## sept2 – Septin 2 in Danio rerio [F1QQN9]

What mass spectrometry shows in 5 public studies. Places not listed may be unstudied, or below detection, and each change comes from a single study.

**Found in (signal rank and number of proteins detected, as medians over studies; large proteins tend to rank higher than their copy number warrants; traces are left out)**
embryo; #700 of 7700 (1 study)
larva; #600 of 3700 (2 studies, 480 to 720)
eye; #620 of 2700 (1 study)
larval trunk; #1700 of 5700 (1 study)